== Protein NDRG1 (NDRG1) in Bos taurus ==

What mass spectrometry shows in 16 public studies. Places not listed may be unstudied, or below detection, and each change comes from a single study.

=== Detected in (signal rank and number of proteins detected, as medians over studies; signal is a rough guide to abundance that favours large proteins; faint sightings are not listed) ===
• kidney — #200 of 5200 (1 study)
• milk somatic cells — #380 of 1500 (1 study)
• rumen epithelium — #530 of 3000 (1 study)
• endometrial epithelial cells — #460 of 1700 (1 study)
• milk (Bos mutus with Bos taurus) — #280 of 410 (1 study)
• corpus luteum — #720 of 1700 (1 study)
• MDBK cells — #1100 of 3100 (1 study)
• MDBK cells (Bos taurus with Caprine alphaherpesvirus 1) — #1100 of 3100 (1 study)
• myoblasts — #1400 of 4800 (1 study)
• cerebral cortex — #730 of 1200 (1 study)
• arcuate nucleus — #1400 of 4300 (1 study)
• cumulus cells — #1000 of 2100 (1 study)
• testis — #1800 of 4400 (1 study)
• granulosa cells — #2400 of 4100 (1 study)

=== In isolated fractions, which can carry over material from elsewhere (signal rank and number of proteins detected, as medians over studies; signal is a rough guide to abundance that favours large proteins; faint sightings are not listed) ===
• lens cortex, insoluble fraction — #100 of 1200 (1 study)
• lens cortex, soluble fraction — #110 of 710 (1 study)
• rod outer segments, membranes — #260 of 2900 (1 study)

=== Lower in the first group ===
• conventional differentiation medium vs undifferentiated myoblasts in myoblast medium, in primary bovine myoblast lines derived from skeletal muscle and expanded in culture: 1.6x (n=2)

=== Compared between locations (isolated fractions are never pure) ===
• endometrium vs oviduct, in Bos taurus decellularized extracellular matrix: 1.8x higher (n=10)
• outer cortex region 1 vs outer cortex region 2, in insoluble fraction of lens cortex fiber cells from bovine lenses: 7.4x lower (n=4)
• outer cortex region 1 vs outer cortex region 2, in soluble fraction of lens cortex fiber cells from bovine lenses: 5.8x lower (n=4)